STAB1 Stabilin 1 in Canis lupus

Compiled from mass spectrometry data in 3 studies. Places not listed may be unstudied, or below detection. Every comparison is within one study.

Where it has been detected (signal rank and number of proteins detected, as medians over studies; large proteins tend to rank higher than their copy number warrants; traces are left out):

- cerebrospinal fluid; no. 310 of 1000 (1 study)
- endothelial colony-forming cells; no. 1000 of 7200 (1 study)
- mammary tumor; no. 960 of 2000 (1 study)

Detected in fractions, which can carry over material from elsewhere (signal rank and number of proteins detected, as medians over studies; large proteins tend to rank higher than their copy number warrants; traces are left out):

- cerebrospinal fluid, depleted of abundant proteins; no. 280 of 1100 (1 study)